**Sciatic nerve proteome of adult versus adolescent female C57BL/6J mice (rows 1–211 of 846)**

Whole sciatic nerves were compared between female C57BL/6J mice aged 14 weeks (adult) and 3–4 weeks (adolescent). In young rodents, Schwann cells are still building myelin, a membrane rich in cholesterol and galactolipids, and nerves are still growing. Proteins were quantified label-free by data-independent acquisition.

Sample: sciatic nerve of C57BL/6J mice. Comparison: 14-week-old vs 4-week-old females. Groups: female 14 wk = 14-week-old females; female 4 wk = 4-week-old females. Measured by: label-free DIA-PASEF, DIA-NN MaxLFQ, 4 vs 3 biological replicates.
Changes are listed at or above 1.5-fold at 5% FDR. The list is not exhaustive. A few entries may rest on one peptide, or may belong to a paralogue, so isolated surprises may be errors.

Of 6960 proteins tested, 429 were higher and 417 lower in “female 14 wk” than in “female 4 wk”.

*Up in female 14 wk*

| Gene | Description | Fold change | q |
| --- | --- | --- | --- |
| Cma1 | Chymase | 4.6-fold | 0.001 |
| Mcpt4 | Mast cell protease 4 | 4.5-fold | 0.0005 |
| Cd209d | CD209 antigen-like protein D | 4.4-fold | 0.001 |
| Cpa3 | Mast cell carboxypeptidase A | 3.9-fold | 0.001 |
| Lad1 | Ladinin-1 | 3.8-fold | 0.0008 |
| Acsm3 | Acyl-coenzyme A synthetase ACSM3, mitochondrial | 3.8-fold | 0.02 |
| Fblim1 | Filamin-binding LIM protein 1 | 3.7-fold | 0.04 |
| Polr3f | DNA-directed RNA polymerase III subunit RPC6 | 3.6-fold | 0.03 |
| Inmt | Indolethylamine N-methyltransferase | 3.5-fold | 0.002 |
| Nebl |  | 3.4-fold | 0.0001 |
| Cd74 | H-2 class II histocompatibility antigen gamma chain | 3.3-fold | 0.0009 |
| Papln | Papilin | 3.3-fold | 3e-05 |
| Dcstamp | Dendritic cell-specific transmembrane protein | 3.2-fold | 0.008 |
| Pawr | PRKC apoptosis WT1 regulator protein | 3.1-fold | 0.0003 |
| Npnt | Nephronectin | 3.1-fold | 0.003 |
| H2-Aa |  | 3.1-fold | 0.0002 |
| H2-Ab1 |  | 3.1-fold | 0.0004 |
| Gpt | Alanine aminotransferase 1 | 3-fold | 0.0007 |
| Ca3 | Carbonic anhydrase 3 | 2.9-fold | 0.03 |
| Cyb5r2 | NADH-cytochrome b5 reductase 2 | 2.9-fold | 0.0003 |
| Cpxm2 | Inactive carboxypeptidase-like protein X2 | 2.9-fold | 0.0005 |
| Tpsb2 | Tryptase beta-2 | 2.9-fold | 0.004 |
| Ca1 | Carbonic anhydrase 1 | 2.9-fold | 0.009 |
| Vnn1 | Pantetheinase | 2.9-fold | 3e-05 |
| Spp1 | Osteopontin | 2.9-fold | 0.0002 |
| Aldh3b2 | Aldehyde dehydrogenase family 3 member B2 | 2.9-fold | 0.002 |
| Ces1d | Carboxylesterase 1D | 2.8-fold | 0.006 |
| Dynll2 | Dynein light chain 2, cytoplasmic | 2.8-fold | 0.0001 |
| Adam12 | Disintegrin and metalloproteinase domain-containing protein 12 | 2.8-fold | 0.04 |
| Pon3 | Serum paraoxonase/lactonase 3 | 2.7-fold | 0.001 |
| Gsta3 | Glutathione S-transferase A3 | 2.7-fold | 0.005 |
| Hebp2 | Heme-binding protein 2 | 2.7-fold | 0.0001 |
| Jchain | Immunoglobulin J chain | 2.6-fold | 0.006 |
| Ifit3 | Interferon-induced protein with tetratricopeptide repeats 3 | 2.6-fold | 0.0006 |
| Marveld1 | MARVEL domain-containing protein 1 | 2.6-fold | 0.02 |
| Pcp4 | Calmodulin regulator protein PCP4 | 2.6-fold | 0.0008 |
| Npr3 | Atrial natriuretic peptide receptor 3 | 2.6-fold | 0.0008 |
| Fth1 | Ferritin heavy chain | 2.5-fold | 0.001 |
| Scaf8 | SR-related and CTD-associated factor 8 | 2.5-fold | 0.04 |
| Svip | Small VCP/p97-interacting protein | 2.5-fold | 0.01 |
| Plin1 | Perilipin-1 | 2.5-fold | 0.007 |
| Retnla | Resistin-like alpha | 2.5-fold | 0.008 |
| Gas6 | Growth arrest-specific protein 6 | 2.5-fold | 0.0004 |
| Znf185 | Zinc finger protein 185 | 2.5-fold | 0.004 |
| Rfc5 | Replication factor C subunit 5 | 2.5-fold | 0.0002 |
| Lypd2 | Ly6/PLAUR domain-containing protein 2 | 2.5-fold | 0.009 |
| Ces1f | Carboxylesterase 1F | 2.5-fold | 0.003 |
| Cd59a | CD59A glycoprotein | 2.5-fold | 0.02 |
| Fhl2 | Four and a half LIM domains protein 2 | 2.5-fold | 0.006 |
| Diras2 | GTP-binding protein Di-Ras2 | 2.4-fold | 0.0001 |
| Lama5 | Laminin subunit alpha-5 | 2.4-fold | 0.0001 |
| Ces1e/Ces1f | Carboxylesterase 1E | 2.4-fold | 0.009 |
| Thsd4 | Thrombospondin type-1 domain-containing protein 4 | 2.4-fold | 0.02 |
| Ass1 | Argininosuccinate synthase | 2.4-fold | 0.0001 |
| Fam107b | Protein FAM107B | 2.4-fold | 0.005 |
| Lpl | Lipoprotein lipase | 2.3-fold | 0.01 |
| Map2 | Microtubule-associated protein 2 | 2.3-fold | 0.0003 |
| Prelp | Prolargin | 2.3-fold | 0.0002 |
| Tinagl1 | Tubulointerstitial nephritis antigen-like | 2.3-fold | 0.003 |
| Atp6v1g2 | V-type proton ATPase subunit G 2 | 2.3-fold | 0.01 |
| Gpx3 | Glutathione peroxidase 3 | 2.3-fold | 0.002 |
| Myoc | Myocilin | 2.3-fold | 0.0002 |
| Cyp2e1 | Cytochrome P450 2E1 | 2.3-fold | 0.007 |
| Nkain2 | Sodium/potassium-transporting ATPase subunit beta-1-interacting protein 2 | 2.3-fold | 0.006 |
| Igk-V19-17 |  | 2.2-fold | 0.003 |
| Sfrp5 | Secreted frizzled-related protein 5 | 2.2-fold | 0.0004 |
| Nhsl1 | NHS-like protein 1 | 2.2-fold | 0.02 |
| Aspn | Asporin | 2.2-fold | 0.0001 |
| Ppl | Periplakin | 2.2-fold | 0.0005 |
| H2-Q8/H2-Q9 | H-2 class I histocompatibility antigen, Q8 alpha chain | 2.2-fold | 0.03 |
| Slc43a1 | Large neutral amino acids transporter small subunit 3 | 2.2-fold | 0.01 |
| Elac1 | Zinc phosphodiesterase ELAC protein 1 | 2.2-fold | 0.007 |
| Chl1 | Neural cell adhesion molecule L1-like protein | 2.2-fold | 0.0001 |
| Krt7 | Keratin, type II cytoskeletal 7 | 2.2-fold | 0.0004 |
| Ttc39a | Tetratricopeptide repeat protein 39A | 2.2-fold | 0.02 |
| Fn3k | Fructosamine-3-kinase | 2.2-fold | 0.006 |
| Zyx | Zyxin | 2.2-fold | 0.0001 |
| Gsta4 | Glutathione S-transferase A4 | 2.2-fold | 0.0002 |
| Pctp | Phosphatidylcholine transfer protein | 2.1-fold | 0.002 |
| Gpm6a | Neuronal membrane glycoprotein M6-a | 2.1-fold | 0.001 |
| Ftl1 | Ferritin light chain 1 | 2.1-fold | 0.002 |
| Ca13 | Carbonic anhydrase 13 | 2.1-fold | 0.003 |
| Dffa | DNA fragmentation factor subunit alpha | 2.1-fold | 0.0002 |
| Akr1b1 | Aldo-keto reductase family 1 member B1 | 2.1-fold | 0.0006 |
| F3 | Tissue factor | 2.1-fold | 0.0006 |
| Sema4b | Semaphorin-4B | 2.1-fold | 0.01 |

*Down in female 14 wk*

| Symbol | Protein name | Fold change | q |
| --- | --- | --- | --- |
| Med1 | Mediator of RNA polymerase II transcription subunit 1 | 9.7-fold | 0.008 |
| Lss | Lanosterol synthase | 7.7-fold | 3e-05 |
| Fdft1 | Squalene synthase | 5.4-fold | 3e-05 |
| Far1 | Fatty acyl-CoA reductase 1 | 5.1-fold | 6e-05 |
| Rex1bd | Required for excision 1-B domain-containing protein | 5.1-fold | 0.05 |
| Cyp51a1 | Lanosterol 14-alpha demethylase | 5.1-fold | 5e-05 |
| Tmed3 | Transmembrane emp24 domain-containing protein 3 | 4.9-fold | 0.03 |
| Sqle | Squalene monooxygenase | 4.8-fold | 0.0009 |
| Hmgcs1 | Hydroxymethylglutaryl-CoA synthase, cytoplasmic | 4.5-fold | 3e-05 |
| Mcm2 | DNA replication licensing factor MCM2 | 4.2-fold | 0.02 |
| Hmgcr | 3-hydroxy-3-methylglutaryl-coenzyme A reductase | 4.1-fold | 0.002 |
| Rnf34 | E3 ubiquitin-protein ligase RNF34 | 3.9-fold | 0.03 |
| Ppic | Peptidyl-prolyl cis-trans isomerase C | 3.9-fold | 6e-05 |
| Igf2bp3 | Insulin-like growth factor 2 mRNA-binding protein 3 | 3.8-fold | 0.005 |
| Nsdhl | Sterol-4-alpha-carboxylate 3-dehydrogenase, decarboxylating | 3.8-fold | 2e-05 |
| Fkbp11 | Peptidyl-prolyl cis-trans isomerase FKBP11 | 3.8-fold | 0.0009 |
| Dhcr24 | Delta(24)-sterol reductase | 3.8-fold | 0.0002 |
| Tm7sf2 | Delta(14)-sterol reductase TM7SF2 | 3.7-fold | 0.0002 |
| P3h1 | Prolyl 3-hydroxylase 1 | 3.5-fold | 0.0002 |
| Fam216a | Protein FAM216A | 3.5-fold | 0.02 |
| Ugt8 | 2-hydroxyacylsphingosine 1-beta-galactosyltransferase | 3.5-fold | 0.0001 |
| Yipf6 | Protein YIPF6 | 3.5-fold | 0.005 |
| Aacs | Acetoacetyl-CoA synthetase | 3.4-fold | 3e-05 |
| Xrcc1 | DNA repair protein XRCC1 | 3.4-fold | 0.02 |
| Col3a1 | Collagen alpha-1(III) chain | 3.4-fold | 0.0001 |
| Fkbp10 | Peptidyl-prolyl cis-trans isomerase FKBP10 | 3.3-fold | 3e-05 |
| Crtap | Cartilage-associated protein | 3.2-fold | 0.0007 |
| Ube2e2/Ube2e3 | Ubiquitin-conjugating enzyme E2 E2 | 3.2-fold | 0.005 |
| Gpx7 | Glutathione peroxidase 7 | 3.1-fold | 0.0002 |
| Igf2bp2 | Insulin-like growth factor 2 mRNA-binding protein 2 | 3.1-fold | 7e-05 |
| Dhcr7 | 7-dehydrocholesterol reductase | 3-fold | 3e-05 |
| Fut8 | Alpha-(1,6)-fucosyltransferase | 3-fold | 6e-05 |
| P4ha2 | Prolyl 4-hydroxylase subunit alpha-2 | 3-fold | 0.0004 |
| Mrpl3 | Large ribosomal subunit protein uL3m | 2.9-fold | 0.04 |
| Selenoi | Ethanolaminephosphotransferase 1 | 2.9-fold | 0.03 |
| Mvd | Diphosphomevalonate decarboxylase | 2.8-fold | 0.0001 |
| Mmp25 | Matrix metalloproteinase-25 | 2.7-fold | 0.02 |
| Bdh1 | D-beta-hydroxybutyrate dehydrogenase, mitochondrial | 2.7-fold | 0.0002 |
| Fbn2 | Fibrillin-2 | 2.7-fold | 0.001 |
| Elovl1 | Very long chain fatty acid elongase 1 | 2.6-fold | 0.001 |
| H1-3 | Histone H1.3 | 2.6-fold | 0.0002 |
| Hmga2 | High mobility group protein HMGI-C | 2.6-fold | 0.004 |
| Pcsk1n | ProSAAS | 2.6-fold | 0.04 |
| Chst2 | Carbohydrate sulfotransferase 2 | 2.5-fold | 0.0004 |
| St6gal1 | Beta-galactoside alpha-2,6-sialyltransferase 1 | 2.5-fold | 0.009 |
| Tmem214 | Transmembrane protein 214 | 2.5-fold | 0.0005 |
| Serpinh1 | Serpin H1 | 2.5-fold | 0.0001 |
| Tlcd3a | TLC domain-containing protein 3A | 2.4-fold | 0.001 |
| Apcs | Serum amyloid P-component | 2.4-fold | 0.0002 |
| Mmp14 | Matrix metalloproteinase-14 | 2.4-fold | 0.01 |
| Man1b1 | Endoplasmic reticulum mannosyl-oligosaccharide 1,2-alpha-mannosidase | 2.4-fold | 0.0002 |
| Capn6 | Calpain-6 | 2.4-fold | 0.002 |
| Shisa4 | Protein shisa-4 | 2.4-fold | 0.0009 |
| Msmo1 | Methylsterol monooxygenase 1 | 2.3-fold | 0.0005 |
| Cyp39a1 | 24-hydroxycholesterol 7-alpha-hydroxylase | 2.3-fold | 0.0002 |
| PEDS1 |  | 2.3-fold | 0.02 |
| Rpl22l1 | Ribosomal protein eL22-like 1 | 2.3-fold | 0.002 |
| Plod1 | Procollagen-lysine,2-oxoglutarate 5-dioxygenase 1 | 2.3-fold | 0.0003 |
| Pycr1/Pycr2 | Pyrroline-5-carboxylate reductase 1, mitochondrial | 2.3-fold | 0.002 |
| P3h4 | Endoplasmic reticulum protein SC65 | 2.3-fold | 0.003 |
| Itpr2/Itpr3 | Inositol 1,4,5-trisphosphate-gated calcium channel ITPR2 | 2.3-fold | 0.005 |
| Slc35b2 | Adenosine 3'-phospho 5'-phosphosulfate transporter 1 | 2.3-fold | 0.0008 |
| Fa2h | Fatty acid 2-hydroxylase | 2.3-fold | 0.0001 |
| Angel2 | Protein angel homolog 2 | 2.3-fold | 0.02 |
| Spon2 | Spondin-2 | 2.3-fold | 0.02 |
| Carns1 | Carnosine synthase 1 | 2.2-fold | 0.0002 |
| Poglut2 | Protein O-glucosyltransferase 2 | 2.2-fold | 0.003 |
| Fkbp14 | Peptidyl-prolyl cis-trans isomerase FKBP14 | 2.2-fold | 0.02 |
| Col14a1 | Collagen alpha-1(XIV) chain | 2.2-fold | 0.0005 |
| Idi1 | Isopentenyl-diphosphate Delta-isomerase 1 | 2.2-fold | 0.0002 |
| Secisbp2l | Selenocysteine insertion sequence-binding protein 2-like | 2.2-fold | 0.0004 |
| Ppm1l | Protein phosphatase 1L | 2.2-fold | 0.0002 |
| Colgalt1 | Procollagen galactosyltransferase 1 | 2.2-fold | 0.0002 |
| Gpx8 | Probable glutathione peroxidase 8 | 2.2-fold | 0.0007 |
| Ostc | Oligosaccharyltransferase complex subunit OSTC | 2.2-fold | 0.007 |
| Wiz | Protein Wiz | 2.2-fold | 0.05 |
| Serhl | Serine hydrolase-like protein | 2.2-fold | 0.0001 |
| Fads1 | Acyl-CoA (8-3)-desaturase | 2.2-fold | 0.0005 |
| Sptlc1 | Serine palmitoyltransferase 1 | 2.2-fold | 0.003 |
| Fads2 | Acyl-CoA 6-desaturase | 2.2-fold | 0.009 |
| P4ha1 | Prolyl 4-hydroxylase subunit alpha-1 | 2.1-fold | 0.0002 |
| Pcolce | Procollagen C-endopeptidase enhancer 1 | 2.1-fold | 0.0002 |
| Matn4 | Matrilin-4 | 2.1-fold | 0.004 |
| Bak1 | Bcl-2 homologous antagonist/killer | 2.1-fold | 0.01 |
| Larp4 | La-related protein 4 | 2.1-fold | 0.001 |
| Hsd17b7 | 3-keto-steroid reductase/17-beta-hydroxysteroid dehydrogenase 7 | 2.1-fold | 0.0002 |
| Arxes1/Arxes2 | Adipocyte-related X-chromosome expressed sequence 1 | 2.1-fold | 0.02 |

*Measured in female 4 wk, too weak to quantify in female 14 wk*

| Gene | Description | Replicates detected |
| --- | --- | --- |
| Mest | Mesoderm-specific transcript protein | 3/3 |
| Adamts20 | A disintegrin and metalloproteinase with thrombospondin motifs 20 | 3/3 |
| C1qtnf6 | Complement C1q tumor necrosis factor-related protein 6 | 3/3 |
| Mcm3 | DNA replication licensing factor MCM3 | 3/3 |
| Paqr4 | Progestin and adipoQ receptor family member 4 | 3/3 |
| Pid1 | PTB-containing, cubilin and LRP1-interacting protein | 3/3 |
| Ifi30 | Gamma-interferon-inducible lysosomal thiol reductase | 3/3 |
| Pank3 | Pantothenate kinase 3 | 3/3 |
| Glb1l | Beta-galactosidase-1-like protein | 3/3 |
| Ankrd52 | Serine/threonine-protein phosphatase 6 regulatory ankyrin repeat subunit C | 3/3 |
| Slc7a1 | High affinity cationic amino acid transporter 1 | 3/3 |
| Zc3hav1l | Zinc finger CCCH-type antiviral protein 1-like | 3/3 |
| Paxbp1 | PAX3- and PAX7-binding protein 1 | 3/3 |
| Ints7 | Integrator complex subunit 7 | 3/3 |
| Peg3 | Paternally-expressed gene 3 protein | 3/3 |
| Znf652 | Zinc finger protein 652 | 3/3 |
| Adamts2 | A disintegrin and metalloproteinase with thrombospondin motifs 2 | 3/3 |
| Tiam1 | Rho guanine nucleotide exchange factor TIAM1 | 3/3 |
| Bfar | Bifunctional apoptosis regulator | 3/3 |
| Trim35 | E3 ubiquitin-protein ligase TRIM35 | 3/3 |
| Tfb1m | Dimethyladenosine transferase 1, mitochondrial | 3/3 |
| Pyroxd2 | Pyridine nucleotide-disulfide oxidoreductase domain-containing protein 2 | 3/3 |
| C1galt1 | Glycoprotein-N-acetylgalactosamine 3-beta-galactosyltransferase 1 | 3/3 |
| Peli2 | E3 ubiquitin-protein ligase pellino homolog 2 | 3/3 |
| Cdh6 | Cadherin-6 | 3/3 |
| Brd7 | Bromodomain-containing protein 7 | 3/3 |
| Ttyh1 | Protein tweety homolog 1 | 3/3 |
| Ogfod3 | 2-oxoglutarate and iron-dependent oxygenase domain-containing protein 3 | 3/3 |
| Tex10 | Testis-expressed protein 10 | 3/3 |
| Rexo4 | RNA exonuclease 4 | 3/3 |
| Suco | SUN domain-containing ossification factor | 3/3 |
| Rab7b | Ras-related protein Rab-7b | 3/3 |
| Znf511 | Zinc finger protein 511 | 3/3 |
| Sphkap | A-kinase anchor protein SPHKAP | 3/3 |
| Hcfc2 | Host cell factor 2 | 3/3 |
| Maco1 | Macoilin | 3/3 |
| Fkbpl | FK506-binding protein-like | 3/3 |
| Nfat5 | Nuclear factor of activated T-cells 5 | 3/3 |

Cholesterol biosynthesis enzymes (Hmgcs1, Hmgcr, Idi1, Fdft1, Sqle, Lss, Cyp51a1, Nsdhl, Dhcr24) and the galactolipid synthase Ugt8 are lower in adult nerve, which fits the winding down of active myelination. Collagen-processing enzymes and the replication factor MCM2 also fall, suggesting less matrix synthesis and cell proliferation. Mast cell proteases (chymase, Mcpt4, Cpa3, tryptase) and MHC class II chains rise, pointing to more resident immune cells in adult nerve.